# BT_0549 Putative thioredoxin in Bacteroides thetaiotaomicron

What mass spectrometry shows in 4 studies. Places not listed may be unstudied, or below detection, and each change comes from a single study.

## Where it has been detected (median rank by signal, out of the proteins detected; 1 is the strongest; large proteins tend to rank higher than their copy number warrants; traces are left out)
• cultured cells (Bacteroides thetaiotaomicron with Agathobacter rectalis)  no. 680 of 2000 (1 study)
• cultured cells  no. 820 of 2000 (3 studies, 470 to 1200)

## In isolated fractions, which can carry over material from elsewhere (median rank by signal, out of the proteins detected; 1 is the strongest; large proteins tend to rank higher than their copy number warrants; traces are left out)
• cultured cells, membranes  no. 950 of 3200 (1 study)

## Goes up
• whole cells of Bacteroides thetaiotaomicron VPI-5482; BT1221 (G6PDH) deletion vs wild type: 17-fold (n=6)
• whole cells of Bacteroides thetaiotaomicron VPI-5482; rokA (glucokinase) deletion vs wild type: 16-fold (n=5)
• whole cells of Bacteroides thetaiotaomicron VPI-5482; rokA deletion in ppGpp0 background vs ppGpp0 alone: 6.3-fold (n=6)

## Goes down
• total membrane fraction of Bacteroides thetaiotaomicron VPI-5482 cultured anaerobically in rich medium; bamH deletion vs wild type: 3.3-fold (n=3)